**SAOUHSC_01919 (DUF4352 domain-containing protein) in Staphylococcus aureus**

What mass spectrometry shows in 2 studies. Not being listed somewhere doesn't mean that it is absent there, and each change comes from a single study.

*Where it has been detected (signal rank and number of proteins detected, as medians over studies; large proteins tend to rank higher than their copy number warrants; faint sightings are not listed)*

cultured cells | rank 1100 of 1600 (1 study)

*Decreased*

Staphylococcus aureus USA300 JE2 strains grown in Mueller-Hinton broth; monensin-resistant mutant 1 vs susceptible parent strain: 1.3-fold (n=2)
Staphylococcus aureus USA300 JE2 strains grown in Mueller-Hinton broth; monensin-resistant mutant 2 vs susceptible parent strain: 6.2-fold (n=2)
Staphylococcus aureus USA300 JE2 strains grown in Mueller-Hinton broth; monensin-resistant mutant 3 vs susceptible parent strain: 3-fold (n=2)
Staphylococcus aureus USA300 JE2 strains grown in Mueller-Hinton broth; monensin-resistant mutant 4 vs susceptible parent strain: 7.9-fold (n=2)